## HSPA6 (Heat shock 70 kDa protein 6), Sus scrofa [Q04967]

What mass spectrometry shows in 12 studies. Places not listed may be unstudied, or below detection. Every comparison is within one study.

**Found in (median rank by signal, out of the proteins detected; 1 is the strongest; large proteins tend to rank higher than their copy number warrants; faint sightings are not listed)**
muscle satellite cells	no. 21 of 2700 (1 study)
fermented sausage (Sus scrofa with Lactococcus lactis)	no. 53 of 1900 (1 study)
cerebral cortex	no. 130 of 4600 (1 study)
caudate nucleus	no. 190 of 5100 (1 study)
heart left ventricle	no. 190 of 3500 (1 study)
pancreatic ductal organoids	no. 410 of 8300 (1 study)
lung	no. 540 of 4200 (2 studies, 310 to 780)
pancreas	no. 740 of 6900 (1 study)
airway leukocytes	no. 890 of 2400 (1 study)
endometrium	no. 1500 of 5100 (1 study)
anterior pituitary cells	no. 1700 of 6400 (1 study)

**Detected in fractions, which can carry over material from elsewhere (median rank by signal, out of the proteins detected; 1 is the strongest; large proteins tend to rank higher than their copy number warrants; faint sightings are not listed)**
liver, microsomes	no. 73 of 1800 (1 study)
kidney, cytosol	no. 120 of 1600 (1 study)
seminal plasma, extracellular vesicles	no. 330 of 1700 (1 study)

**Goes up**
cytosolic fraction of kidney from weaned piglets; mycotoxin diet plus antioxidants vs standard diet: 2.6-fold (n=4)